Title: patD – Medium chain aldehyde dehydrogenase in Pseudomonas putida [Q88MT7]

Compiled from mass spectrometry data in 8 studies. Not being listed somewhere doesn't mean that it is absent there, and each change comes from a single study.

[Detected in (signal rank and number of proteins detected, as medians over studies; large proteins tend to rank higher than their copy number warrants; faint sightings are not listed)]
* cultured cells: rank 640 of 2100 (8 studies, middle half 560 to 890)

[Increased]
* CRISPRi PP_0368+PP_0812+PP_0813+PP_0815 vs control strain, in Pseudomonas putida KT2440 CRISPRi strains engineered for isoprenol production: 2.3x (n=3)
* CRISPRi PP_0751+PP_0814+PP_4189 vs control strain, in Pseudomonas putida KT2440 CRISPRi strains engineered for isoprenol production: 2.6x (n=3)
* CRISPRi PP_0812+PP_0813+PP_0814 vs control strain, in Pseudomonas putida KT2440 CRISPRi strains engineered for isoprenol production: 2.8x (n=3)

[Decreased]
* L-malate added to D-alanine vs D-alanine alone, in engineered Pseudomonas putida KT2440 strain grown in M9 minimal medium: 1.7x (n=3)
* isoprenol vs no isoprenol, in Pseudomonas putida KT2440 strain HGL0640 cultured in M9 glucose medium: 3.2x (n=3)